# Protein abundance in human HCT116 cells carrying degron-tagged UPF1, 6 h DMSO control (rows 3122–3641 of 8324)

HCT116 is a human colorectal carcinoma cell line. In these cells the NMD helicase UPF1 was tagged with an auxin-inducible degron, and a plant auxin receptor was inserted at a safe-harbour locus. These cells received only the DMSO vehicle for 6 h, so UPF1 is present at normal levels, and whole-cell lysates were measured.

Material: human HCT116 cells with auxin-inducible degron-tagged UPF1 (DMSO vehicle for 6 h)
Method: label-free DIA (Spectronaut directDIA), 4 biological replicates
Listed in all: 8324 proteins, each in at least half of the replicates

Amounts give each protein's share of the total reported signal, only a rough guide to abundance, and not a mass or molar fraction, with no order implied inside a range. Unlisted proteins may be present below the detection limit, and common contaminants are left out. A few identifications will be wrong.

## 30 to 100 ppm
ABHD14B – Putative protein-lysine deacylase ABHD14B
AFDN – Afadin
AIDA – Axin interactor, dorsalization-associated protein
AKT1S1 – Proline-rich AKT1 substrate 1
AP3M1 – AP-3 complex subunit mu-1
ARFGAP2 – ADP-ribosylation factor GTPase-activating protein 2
ARMC10 – Armadillo repeat-containing protein 10
ARMT1 – Damage-control phosphatase ARMT1
BOLA3 – BolA-like protein 3
BUD23 – 18S rRNA (guanine-N(7))-methyltransferase
CASK – Peripheral plasma membrane protein CASK
CCNH – Cyclin-H
CDC42SE2 – CDC42 small effector protein 2
CDK5RAP1 – Mitochondrial tRNA methylthiotransferase CDK5RAP1
CHMP3 – Charged multivesicular body protein 3
CMBL – Carboxymethylenebutenolidase homolog
CSK – Tyrosine-protein kinase CSK
CTDP1 – RNA polymerase II subunit A C-terminal domain phosphatase
CTU2 – Cytoplasmic tRNA 2-thiolation protein 2
CUTC – Copper homeostasis protein cutC homolog
DDX20 – Probable ATP-dependent RNA helicase DDX20
DHRS4 – Dehydrogenase/reductase SDR family member 4
DHX8 – ATP-dependent RNA helicase DHX8
DNASE2 – Deoxyribonuclease-2-alpha
DUSP23 – Dual specificity protein phosphatase 23
DVL2 – Segment polarity protein dishevelled homolog DVL-2
ECE1 – Endothelin-converting enzyme 1
EHMT1 – Histone-lysine N-methyltransferase EHMT1
EIF2B1 – Translation initiation factor eIF2B subunit alpha
ELMOD2 – ELMO domain-containing protein 2
EPB41 – Protein 4.1
FDX1 – Adrenodoxin, mitochondrial
FNTA – Protein farnesyltransferase/geranylgeranyltransferase type-1 subunit alpha
FUNDC2 – FUN14 domain-containing protein 2
GALK1 – Galactokinase
GALNT7 – N-acetylgalactosaminyltransferase 7
GID8 – Glucose-induced degradation protein 8 homolog
GM2A – Ganglioside GM2 activator
GNA13 – Guanine nucleotide-binding protein subunit alpha-13
GUF1 – Translation factor GUF1, mitochondrial
HMBS – Porphobilinogen deaminase
HS2ST1 – Heparan sulfate 2-O-sulfotransferase 1
HSF1 – Heat shock factor protein 1
IFT56 – Intraflagellar transport protein 56
INCENP – Inner centromere protein
INTS7 – Integrator complex subunit 7
JUNB – Transcription factor JunB
KDM3B – Lysine-specific demethylase 3B
KDSR – 3-ketodihydrosphingosine reductase
LDAH – Lipid droplet-associated hydrolase
LYPLAL1 – Lysophospholipase-like protein 1
LZTFL1 – Leucine zipper transcription factor-like protein 1
MAGED2 – Melanoma-associated antigen D2
MED23 – Mediator of RNA polymerase II transcription subunit 23
MORC2 – ATPase MORC2
MRPL57 – Large ribosomal subunit protein mL63
NARS2 – Asparaginyl-tRNA synthetase
NOL8 – Nucleolar protein 8
NT5C3A – Cytosolic 5'-nucleotidase 3A
ORMDL1 – ORM1-like protein 1
OTUD4 – OTU domain-containing protein 4
PALM2AKAP2 – PALM2-AKAP2 fusion protein
PCM1 – Pericentriolar material 1 protein
PCYT1A – Choline-phosphate cytidylyltransferase A
PDCD2 – Programmed cell death protein 2
PDCD2L – Programmed cell death protein 2-like
PHRF1 – PHD and RING finger domain-containing protein 1
POLR2J – DNA-directed RNA polymerase II subunit RPB11-a
PPP1R18 – Phostensin
PRKRA – Interferon-inducible double-stranded RNA-dependent protein kinase activator A
PTPN2 – Tyrosine-protein phosphatase non-receptor type 2
RAD18 – E3 ubiquitin-protein ligase RAD18
RBP7 – Retinoid-binding protein 7
RCC1L – RCC1-like G exchanging factor-like protein
ROCK1 – Rho-associated protein kinase 1
RPIA – Ribose-5-phosphate isomerase
SCAF11 – Protein SCAF11
SEC63 – Translocation protein SEC63 homolog
SKA3 – Spindle and kinetochore-associated protein 3
SLC38A10 – Solute carrier family 38 member 10
SLC38A5 – Sodium-coupled neutral amino acid transporter 5
SORBS3 – Vinexin
SPATS2 – Spermatogenesis-associated serine-rich protein 2
TAX1BP3 – Tax1-binding protein 3
TBC1D10B – TBC1 domain family member 10B
TELO2 – Telomere length regulation protein TEL2 homolog
TMEM256-PLSCR3 – TMEM256-PLSCR3 readthrough (NMD candidate)
TNFRSF10B – Tumor necrosis factor receptor superfamily member 10B
TRMT1L – tRNA (guanine(27)-N(2))-dimethyltransferase
TRMT5 – tRNA (guanine(37)-N(1))-methyltransferase
TSTD1 – Thiosulfate:glutathione sulfurtransferase
UBE2E3 – Ubiquitin-conjugating enzyme E2 E3
UBFD1 – Ubiquitin domain-containing protein UBFD1
UBQLN2 – Ubiquilin-2
VIRMA – Protein virilizer homolog
VPS25 – Vacuolar protein-sorting-associated protein 25
VPS45 – Vacuolar protein sorting-associated protein 45
WDR26 – WD repeat-containing protein 26
WNT16 – Protein Wnt-16
ZC3H18 – Zinc finger CCCH domain-containing protein 18
ZDHHC13 – Palmitoyltransferase ZDHHC13
ZFYVE26 – Zinc finger FYVE domain-containing protein 26
ZFYVE9 – Zinc finger FYVE domain-containing protein 9
ZNF185 – Zinc finger protein 185

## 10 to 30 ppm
AAGAB – Alpha- and gamma-adaptin-binding protein p34
AAR2 – Protein AAR2 homolog
AARSD1 – Alanyl-tRNA editing protein Aarsd1
ABCC4 – ATP-binding cassette sub-family C member 4
ABI2 – Abl interactor 2
ABLIM1 – Actin-binding LIM protein 1
ACBD3 – Golgi resident protein GCP60
ADAM17 – Disintegrin and metalloproteinase domain-containing protein 17
ADGRE2 – Adhesion G protein-coupled receptor E2
ADPGK – ADP-dependent glucokinase
ADPRS – ADP-ribosylhydrolase ARH3
AHNAK2 – Protein AHNAK2
AK6 – Adenylate kinase isoenzyme 6
ALG11 – GDP-Man:Man(3)GlcNAc(2)-PP-Dol alpha-1,2-mannosyltransferase
ANAPC1 – Anaphase-promoting complex subunit 1
ANAPC2 – Anaphase-promoting complex subunit 2
ANAPC4 – Anaphase-promoting complex subunit 4
AREG – Amphiregulin
ARHGEF16 – Rho guanine nucleotide exchange factor 16
ARHGEF2 – Rho guanine nucleotide exchange factor 2
ARL2 – ADP-ribosylation factor-like protein 2
ARMCX3 – Armadillo repeat-containing X-linked protein 3
ATG4B – Cysteine protease ATG4B
ATP5IF1 – ATPase inhibitor, mitochondrial
ATP6AP1 – V-type proton ATPase subunit S1
ATP6V1D – V-type proton ATPase subunit D
ATP6V1H – V-type proton ATPase subunit H
ATPAF1 – ATP synthase mitochondrial F1 complex assembly factor 1
ATRX – Transcriptional regulator ATRX
B3GALNT2 – UDP-GalNAc:beta-1,3-N-acetylgalactosaminyltransferase 2
B3GAT3 – Galactosylgalactosylxylosylprotein 3-beta-glucuronosyltransferase 3
BAG4 – BAG family molecular chaperone regulator 4
BAZ1A – Bromodomain adjacent to zinc finger domain protein 1A
BAZ2A – Bromodomain adjacent to zinc finger domain protein 2A
BCKDK – Branched-chain alpha-ketoacid dehydrogenase kinase
BCL10 – B-cell lymphoma/leukemia 10
BCL7C – B-cell CLL/lymphoma 7 protein family member C
BET1L – BET1-like protein
BIRC5 – Baculoviral IAP repeat-containing protein 5
BLOC1S3 – Biogenesis of lysosome-related organelles complex 1 subunit 3
BPHL – Serine hydrolase BPHL
BTAF1 – TATA-binding protein-associated factor 172
C11orf68 – UPF0696 protein C11orf68
C12orf43 – Protein CUSTOS
C12orf73
C16orf91
C18orf25
C19orf25 – UPF0449 protein C19orf25
C19orf53 – Leydig cell tumor 10 kDa protein homolog
C1orf35
CACTIN – Splicing factor Cactin
CANT1 – Soluble calcium-activated nucleotidase 1
CARS2 – Probable cysteine--tRNA ligase, mitochondrial
CBLL1 – E3 ubiquitin-protein ligase Hakai
CCDC9 – Coiled-coil domain-containing protein 9
CCNA2 – Cyclin-A2
CDC23 – Cell division cycle protein 23 homolog
CDC25B – M-phase inducer phosphatase 2
CDC34 – Ubiquitin-conjugating enzyme E2 R1
CDC42BPG – Serine/threonine-protein kinase MRCK gamma
CDCA5 – Sororin
CDK12 – Cyclin-dependent kinase 12
CDK7 – Cyclin-dependent kinase 7
CDKAL1 – Threonylcarbamoyladenosine tRNA methylthiotransferase
CETN2 – Centrin-2
CHCHD1 – Small ribosomal subunit protein mS37
CHCHD10 – Coiled-coil-helix-coiled-coil-helix domain-containing protein 10, mitochondrial
CHMP2B – Charged multivesicular body protein 2b
CHMP6 – Charged multivesicular body protein 6
CHPF – Chondroitin sulfate synthase 2
CHTF18 – Chromosome transmission fidelity protein 18 homolog
CIAO1 – Probable cytosolic iron-sulfur protein assembly protein CIAO1
CLDN3 – Claudin-3
CLN6 – Ceroid-lipofuscinosis neuronal protein 6
CLYBL – Citramalyl-CoA lyase, mitochondrial
CNOT11 – CCR4-NOT transcription complex subunit 11
COA3 – Cytochrome c oxidase assembly factor 3 homolog, mitochondrial
COG5 – Conserved oligomeric Golgi complex subunit 5
COL18A1 – Collagen alpha-1(XVIII) chain
COPG2 – Coatomer subunit gamma-2
COPRS – Coordinator of PRMT5 and differentiation stimulator
COX15 – Heme A synthase COX15
CPVL – Probable serine carboxypeptidase CPVL
CREG1 – Protein CREG1
CTPS2 – CTP synthase 2
CUL5 – Cullin-5
CWC22 – Pre-mRNA-splicing factor CWC22 homolog
DAXX – Death domain-associated protein 6
DBT – Lipoamide acyltransferase component of branched-chain alpha-keto acid dehydrogenase complex, mitochondrial
DCK – Deoxycytidine kinase
DCLRE1A – DNA cross-link repair 1A protein
DCTD – Deoxycytidylate deaminase
DCUN1D1 – DCN1-like protein 1
DDA1 – DET1- and DDB1-associated protein 1
DGLUCY – D-glutamate cyclase, mitochondrial
DHRS1 – Dehydrogenase/reductase SDR family member 1
DHX29 – ATP-dependent RNA helicase DHX29
DHX33 – ATP-dependent RNA helicase DHX33
DHX36 – ATP-dependent DNA/RNA helicase DHX36
DHX40 – Probable ATP-dependent RNA helicase DHX40
DIP2B – Disco-interacting protein 2 homolog B
DNAJA4 – DnaJ homolog subfamily A member 4
DNAJB12 – DnaJ homolog subfamily B member 12
DNAJC13 – DnaJ homolog subfamily C member 13
DPYSL3 – Dihydropyrimidinase-related protein 3
DRG2 – Developmentally-regulated GTP-binding protein 2
DUS1L – tRNA-dihydrouridine(16/17) synthase [NAD(P)(+)]-like
EHHADH – Peroxisomal bifunctional enzyme
EIF2B4 – Translation initiation factor eIF2B subunit delta
EIF2D – Eukaryotic translation initiation factor 2D
EMC8 – ER membrane protein complex subunit 8
EPN1 – Epsin-1
ERCC3 – General transcription and DNA repair factor IIH helicase/translocase subunit XPB
ERCC6L – DNA excision repair protein ERCC-6-like
ERGIC2 – Endoplasmic reticulum-Golgi intermediate compartment protein 2
EVPL – Envoplakin
EXOC7 – Exocyst complex component 7
EXTL3 – Exostosin-like 3
EZH2 – Histone-lysine N-methyltransferase EZH2
FAM50A – Protein FAM50A
FAR1 – Fatty acyl-CoA reductase 1
FERMT2 – Fermitin family homolog 2
FKBP15 – FK506-binding protein 15
FLAD1 – FAD synthase
FLYWCH2 – FLYWCH family member 2
FOSL1 – Fos-related antigen 1
FRAS1 – Extracellular matrix organizing protein FRAS1
FTO – Alpha-ketoglutarate-dependent dioxygenase FTO
FUCA1 – Tissue alpha-L-fucosidase
FZD6 – Frizzled-6
GAK – Cyclin-G-associated kinase
GALNT1 – Polypeptide N-acetylgalactosaminyltransferase 1
GALNT12 – Polypeptide N-acetylgalactosaminyltransferase 12
GATB – Glutamyl-tRNA(Gln) amidotransferase subunit B, mitochondrial
GATD1 – Glutamine amidotransferase-like class 1 domain-containing protein 1
GBE1 – 1,4-alpha-glucan-branching enzyme
GLA – Alpha-galactosidase A
GLB1 – Beta-galactosidase
GLE1 – mRNA export factor GLE1
GNAQ – Guanine nucleotide-binding protein G(q) subunit alpha
GOLGA7 – Golgin subfamily A member 7
GOLM2 – Protein GOLM2
GOLPH3L – Golgi phosphoprotein 3-like
GPN1 – GPN-loop GTPase 1
GRK2 – Beta-adrenergic receptor kinase 1
GTF2E1 – General transcription factor IIE subunit 1
GTF2H2C – General transcription factor IIH subunit 2-like protein
GTF2H4 – General transcription factor IIH subunit 4
GTPBP1 – GTP-binding protein 1
GYG1 – Glycogenin-1
HAGH – Hydroxyacylglutathione hydrolase, mitochondrial
HDDC2 – 5'-deoxynucleotidase HDDC2
HDHD3 – Haloacid dehalogenase-like hydrolase domain-containing protein 3
HEBP2 – Heme-binding protein 2
HIKESHI – Protein Hikeshi
HJURP – Holliday junction recognition protein
HSD17B8 – (3R)-3-hydroxyacyl-CoA dehydrogenase
HSPA12A – Heat shock 70 kDa protein 12A
HSPA1L – Heat shock 70 kDa protein 1-like
IBA57 – Iron-sulfur cluster assembly factor IBA57, mitochondrial
IFNGR1 – Interferon gamma receptor 1
IMPACT – Protein IMPACT
INTS10 – Integrator complex subunit 10
INTS8 – Integrator complex subunit 8
ISCA2 – Iron-sulfur cluster assembly 2 homolog, mitochondrial
ITPR1 – Inositol 1,4,5-trisphosphate-gated calcium channel ITPR1
ITPR2 – Inositol 1,4,5-trisphosphate-gated calcium channel ITPR2
JUND – Transcription factor JunD
KIAA0100
KIAA1671 – Uncharacterized protein KIAA1671
KIF11 – Kinesin-like protein KIF11
KIF14 – Kinesin-like protein KIF14
KIF23 – Kinesin-like protein KIF23
KIFC1 – Kinesin-like protein KIFC1
KIN – DNA/RNA-binding protein KIN17
KLK6 – Kallikrein-6
LAMTOR2 – Ragulator complex protein LAMTOR2
LAMTOR5 – Ragulator complex protein LAMTOR5
LNPEP – Leucyl-cystinyl aminopeptidase
LRRFIP2 – Leucine-rich repeat flightless-interacting protein 2
LRRK1 – Leucine-rich repeat serine/threonine-protein kinase 1
LUZP1 – Leucine zipper protein 1
LYPLA2 – Acyl-protein thioesterase 2
LYRM2 – LYR motif-containing protein 2
MAD1L1 – Mitotic spindle assembly checkpoint protein MAD1
MAGI1 – Membrane-associated guanylate kinase, WW and PDZ domain-containing protein 1
MAN2B1 – Lysosomal alpha-mannosidase
MAP1S – Microtubule-associated protein 1S
MAP2K2 – Dual specificity mitogen-activated protein kinase kinase 2
MARCHF5 – E3 ubiquitin-protein ligase MARCHF5
MBD3 – Methyl-CpG-binding domain protein 3
MCAM – Cell surface glycoprotein MUC18
MCU – Calcium uniporter protein, mitochondrial
ME1 – NADP-dependent malic enzyme
MED1 – Mediator of RNA polymerase II transcription subunit 1
MED12 – Mediator of RNA polymerase II transcription subunit 12
MED13L – Mediator of RNA polymerase II transcription subunit 13-like
MED14 – Mediator of RNA polymerase II transcription subunit 14
MED16 – Mediator of RNA polymerase II transcription subunit 16
MED24 – Mediator of RNA polymerase II transcription subunit 24
MED25 – Mediator of RNA polymerase II transcription subunit 25
MED30 – Mediator of RNA polymerase II transcription subunit 30
MEMO1 – Protein MEMO1
MET – Hepatocyte growth factor receptor
METTL15 – 12S rRNA N(4)-cytidine methyltransferase METTL15
METTL7B
MFSD10 – Major facilitator superfamily domain-containing protein 10
MIA2 – Melanoma inhibitory activity protein 2
MID1 – E3 ubiquitin-protein ligase Midline-1
MIS12 – Protein MIS12 homolog
MMAB – Corrinoid adenosyltransferase MMAB
MNAT1 – CDK-activating kinase assembly factor MAT1
MORC3 – MORC family CW-type zinc finger protein 3
MPC2 – Mitochondrial pyruvate carrier 2
MPG – DNA-3-methyladenine glycosylase
MRPL33 – Large ribosomal subunit protein bL33m
MRPL35 – Large ribosomal subunit protein bL35m
MRPS11 – Small ribosomal subunit protein uS11m
MSL1 – Male-specific lethal 1 homolog
MST1R – Macrophage-stimulating protein receptor
MT-ND4 – NADH-ubiquinone oxidoreductase chain 4
MTHFSD – Methenyltetrahydrofolate synthase domain-containing protein
MTMR2 – Phosphatidylinositol-3,5-bisphosphate 3-phosphatase MTMR2
MTX3 – Metaxin-3
NAA20 – N-alpha-acetyltransferase 20
NACC1 – Nucleus accumbens-associated protein 1
NAGK – N-acetyl-D-glucosamine kinase
NAT14 – Probable N-acetyltransferase 14
NBAS – NBAS subunit of NRZ tethering complex
NCAPH – Condensin complex subunit 2
NCDN – Neurochondrin
NDUFC1 – NADH dehydrogenase [ubiquinone] 1 subunit C1, mitochondrial
NECAP2 – Adaptin ear-binding coat-associated protein 2
NF2 – Merlin
NFYA – Nuclear transcription factor Y subunit alpha
NOP10 – H/ACA ribonucleoprotein complex subunit 3
NR2C2AP – Nuclear receptor 2C2-associated protein
NRDE2 – Nuclear exosome regulator NRDE2
NSMCE1 – Non-structural maintenance of chromosomes element 1 homolog
NSMCE3 – Non-structural maintenance of chromosomes element 3 homolog
NSMCE4A – Non-structural maintenance of chromosomes element 4 homolog A
NUF2 – Kinetochore protein Nuf2
NUSAP1 – Nucleolar and spindle-associated protein 1
ODC1 – Ornithine decarboxylase
OGFOD1 – Prolyl 3-hydroxylase OGFOD1
ORC1 – Origin recognition complex subunit 1
OS9 – Protein OS-9
OSGEPL1 – tRNA N6-adenosine threonylcarbamoyltransferase, mitochondrial
OXSM – 3-oxoacyl-[acyl-carrier-protein] synthase, mitochondrial
P4HTM – Transmembrane prolyl 4-hydroxylase
PALD1 – Paladin
PANX1 – Pannexin-1
PARP4 – Protein mono-ADP-ribosyltransferase PARP4
PDE4B – 3',5'-cyclic-AMP phosphodiesterase 4B
PDZD8 – PDZ domain-containing protein 8
PEX11B – Peroxisomal membrane protein 11B
PFN3 – Profilin-3
PHC3 – Polyhomeotic-like protein 3
PIGS – GPI-anchor transamidase component PIGS
PMAIP1 – Phorbol-12-myristate-13-acetate-induced protein 1
PML – Protein PML
POLD2 – DNA polymerase delta subunit 2
POLE – DNA polymerase epsilon catalytic subunit A
POLE3 – DNA polymerase epsilon subunit 3
POLG2 – DNA polymerase subunit gamma-2
POLR2D – DNA-directed RNA polymerase II subunit RPB4
PPAN-P2RY11
PPCS – Phosphopantothenate--cysteine ligase
PPHLN1 – Periphilin-1
PPIC – Peptidyl-prolyl cis-trans isomerase C
PPIL3 – Peptidyl-prolyl cis-trans isomerase-like 3
PPM1A – Protein phosphatase 1A
PPP1R7 – Protein phosphatase 1 regulatory subunit 7
PPP2CB – Serine/threonine-protein phosphatase 2A catalytic subunit beta isoform
PPP2R5E – Serine/threonine-protein phosphatase 2A 56 kDa regulatory subunit epsilon isoform
PPP6C – Serine/threonine-protein phosphatase 6 catalytic subunit
PRAF2 – PRA1 family protein 2
PRCP – Lysosomal Pro-X carboxypeptidase
PREB – Guanine nucleotide-exchange factor SEC12
PRKACA – cAMP-dependent protein kinase catalytic subunit alpha
PRP4K – Serine/threonine-protein kinase PRP4 homolog
PRRC1 – Protein PRRC1
PSME3IP1 – PSME3-interacting protein
PTER – N-acetyltaurine hydrolase
PTPMT1 – Phosphatidylglycerophosphatase and protein-tyrosine phosphatase 1
PTPN23 – Tyrosine-protein phosphatase non-receptor type 23
PTRH1 – Peptidyl-tRNA hydrolase
PUM2 – Pumilio homolog 2
PXN – Paxillin
RAB1B – Ras-related protein Rab-1B
RAB3B – Ras-related protein Rab-3B
RAB3GAP2 – Rab3 GTPase-activating protein non-catalytic subunit
RAB4A – Ras-related protein Rab-4A
RAB9A – Ras-related protein Rab-9A
RAI14 – Ankycorbin
RANBP9 – Ran-binding protein 9
RAP1GDS1 – Rap1 GTPase-GDP dissociation stimulator 1
RBFA – Putative ribosome-binding factor A, mitochondrial
RBM19 – Probable RNA-binding protein 19
RBM27 – RNA-binding protein 27
RBMS2 – RNA-binding motif, single-stranded-interacting protein 2
RDH14 – Retinol dehydrogenase 14
REEP4 – Receptor expression-enhancing protein 4
RELA – Transcription factor p65
RETREG3 – Reticulophagy regulator 3
RFT1 – Man(5)GlcNAc(2)-PP-dolichol translocation protein RFT1
RGS19 – Regulator of G-protein signaling 19
RIPK4 – Receptor-interacting serine/threonine-protein kinase 4
RPP30 – Ribonuclease P protein subunit p30
RPP40 – Ribonuclease P protein subunit p40
RPS6KA3 – Ribosomal protein S6 kinase alpha-3
RPUSD2 – Pseudouridylate synthase RPUSD2
RRN3 – RNA polymerase I-specific transcription initiation factor RRN3
RSRC2 – Arginine/serine-rich coiled-coil protein 2
RUSF1 – RUS family member 1
SDE2 – Splicing regulator SDE2
SETD3 – Actin-histidine N-methyltransferase
SETD7 – Histone-lysine N-methyltransferase SETD7
SFSWAP – Splicing factor, suppressor of white-apricot homolog
SH3BP1 – SH3 domain-binding protein 1
SH3PXD2B – SH3 and PX domain-containing protein 2B
SIAE – Sialate O-acetylesterase
SINHCAF – SIN3-HDAC complex-associated factor
SIPA1 – Signal-induced proliferation-associated protein 1
SLAIN2 – SLAIN motif-containing protein 2
SLC12A7 – Solute carrier family 12 member 7
SLC19A1 – Reduced folate transporter
SLC30A7 – Zinc transporter 7
SLC39A14 – Metal cation symporter ZIP14
SLC44A2 – Choline transporter-like protein 2
SLC4A2 – Anion exchange protein 2
SLU7 – Pre-mRNA-splicing factor SLU7
SMAD1 – Mothers against decapentaplegic homolog 1
SNAP29 – Synaptosomal-associated protein 29
SNF8 – Vacuolar-sorting protein SNF8
SNX12 – Sorting nexin-12
SNX17 – Sorting nexin-17
SP1 – Transcription factor Sp1
SPEN – Msx2-interacting protein
SPG21 – Maspardin
SPIN1 – Spindlin-1
SPOUT1 – 28S rRNA (uridine-N(3))-methyltransferase
SPTY2D1 – Protein SPT2 homolog
STAM – Signal transducing adapter molecule 1
STEEP1 – STING ER exit protein
STK26 – Serine/threonine-protein kinase 26
STK3 – Serine/threonine-protein kinase 3
STRBP – Spermatid perinuclear RNA-binding protein
STRN4 – Striatin-4
STX5 – Syntaxin-5
SUGP2 – SURP and G-patch domain-containing protein 2
SUMF1 – Formylglycine-generating enzyme
TAF9 – Transcription initiation factor TFIID subunit 9
TAMM41 – Phosphatidate cytidylyltransferase, mitochondrial
TASOR – Protein TASOR
TBC1D5 – TBC1 domain family member 5
TGOLN2 – Trans-Golgi network integral membrane protein 2
TIMM21 – Mitochondrial import inner membrane translocase subunit Tim21
TIMM8A – Mitochondrial import inner membrane translocase subunit Tim8 A
TIMP1 – Metalloproteinase inhibitor 1
TIPRL – TIP41-like protein
TMCC3 – Transmembrane and coiled-coil domain protein 3
TMEM11 – Transmembrane protein 11, mitochondrial
TMEM128 – Transmembrane protein 128
TMEM179B – Transmembrane protein 179B
TMEM192 – Transmembrane protein 192
TMEM245 – Transmembrane protein 245
TMEM69 – Transmembrane protein 69
TMEM87A – Transmembrane protein 87A
TMEM97 – Sigma intracellular receptor 2
TMTC3 – Protein O-mannosyl-transferase TMTC3
TMUB2 – Transmembrane and ubiquitin-like domain-containing protein 2
TMX3 – Protein disulfide-isomerase TMX3
TNFRSF10A – Tumor necrosis factor receptor superfamily member 10A
TRIM4 – E3 ubiquitin-protein ligase TRIM4
TRIM47 – E3 ubiquitin-protein ligase TRIM47
TRNT1 – CCA tRNA nucleotidyltransferase 1, mitochondrial
TRPM6 – Transient receptor potential cation channel subfamily M member 6
TRRAP – Transformation/transcription domain-associated protein
TSNAX – Translin-associated protein X
TSPYL1 – Testis-specific Y-encoded-like protein 1
TXLNG – Gamma-taxilin
TXNL4A – Thioredoxin-like protein 4A
UBA3 – NEDD8-activating enzyme E1 catalytic subunit
UBA5 – Ubiquitin-like modifier-activating enzyme 5
UBAC2 – Ubiquitin-associated domain-containing protein 2
UBE2B – Ubiquitin-conjugating enzyme E2 B
UBE2H – Ubiquitin-conjugating enzyme E2 H
UBE2R2 – Ubiquitin-conjugating enzyme E2 R2
UBE3C – Ubiquitin-protein ligase E3C
UFC1 – Ubiquitin-fold modifier-conjugating enzyme 1
UFD1 – Ubiquitin recognition factor in ER-associated degradation protein 1
UQCC1 – Ubiquinol-cytochrome c reductase complex assembly factor 1
USP19 – Ubiquitin carboxyl-terminal hydrolase 19
VAMP2 – Vesicle-associated membrane protein 2
VANGL1 – Vang-like protein 1
VPS37B – Vacuolar protein sorting-associated protein 37B
VPS72 – Vacuolar protein sorting-associated protein 72 homolog
VTI1A – Vesicle transport through interaction with t-SNAREs homolog 1A
WBP2 – WW domain-binding protein 2
WDFY1 – WD repeat and FYVE domain-containing protein 1
WDR55 – WD repeat-containing protein 55
XPC – DNA repair protein complementing XP-C cells
XPNPEP3 – Xaa-Pro aminopeptidase 3
XPO4 – Exportin-4
XPOT – Exportin-T
YIPF4 – Protein YIPF4
YIPF5 – Protein YIPF5
YJU2 – Splicing factor YJU2
YTHDC2 – 3'-5' RNA helicase YTHDC2
YTHDF1 – YTH domain-containing family protein 1
ZC3H4 – Zinc finger CCCH domain-containing protein 4
ZFPL1 – Zinc finger protein-like 1
ZMYM4 – Zinc finger MYM-type protein 4
ZNF385A – Zinc finger protein 385A
ZNF787 – Zinc finger protein 787